**CUTA, CutA divalent cation tolerance homolog, Sus scrofa**

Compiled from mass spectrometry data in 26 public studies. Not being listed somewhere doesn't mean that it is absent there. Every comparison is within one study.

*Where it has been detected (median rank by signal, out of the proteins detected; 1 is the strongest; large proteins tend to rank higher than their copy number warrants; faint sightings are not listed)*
oocytes	#94 of 1700 (1 study)
blood plasma	#130 of 1000 (1 study)
fermented sausage (Sus scrofa with Lactococcus lactis)	#300 of 1900 (1 study)
heart left ventricle	#410 of 3500 (1 study)
pancreas	#580 of 6500 (2 studies, 490 to 680)
sperm	#380 of 1800 (1 study)
liver	#730 of 5600 (1 study)
left ventricle	#740 of 5000 (1 study)
longissimus dorsi muscle	#760 of 5100 (1 study)
skeletal muscle	#300 of 780 (1 study)
blood serum	#200 of 320 (1 study)
heart	#560 of 2400 (1 study)
sperm	#470 of 1700 (1 study)
pancreatic ductal organoids	#1100 of 8300 (1 study)
left atrium	#890 of 5200 (1 study)
cerebral cortex	#860 of 4600 (1 study)
cerebrospinal fluid	#340 of 740 (1 study)
right ventricle	#900 of 5000 (1 study)
granulosa cells	#780 of 3100 (1 study)
distal colon	#830 of 3200 (1 study)
proximal colon	#880 of 3500 (1 study)
right atrium	#1100 of 5200 (1 study)
heart	#570 of 1400 (1 study)
lung	#1300 of 4600 (1 study)
caudate nucleus	#1800 of 5100 (1 study)
anterior pituitary cells	#2100 of 6400 (1 study)
vocal fold	#1100 of 1600 (1 study)
ileum	#1900 of 3300 (1 study)
duodenum	#2000 of 3500 (1 study)
endometrium	#2500 of 5100 (1 study)
jejunum	#2200 of 3500 (1 study)
lung lower lobe	#2200 of 3200 (1 study)
lung	#3100 of 6100 (1 study)

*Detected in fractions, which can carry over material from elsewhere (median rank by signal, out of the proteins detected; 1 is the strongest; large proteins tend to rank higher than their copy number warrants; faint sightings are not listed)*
blood plasma, depleted of abundant proteins	#190 of 1100 (1 study)

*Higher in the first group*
6 months vs 0 months old, large-body Lijiang pigs [longissimus dorsi muscle of large-body Lijiang pigs]: 2.7-fold (n=3)
6 months vs 0 months old, small-body Lijiang pigs [longissimus dorsi muscle of small-body Lijiang pigs]: 3.2-fold (n=3)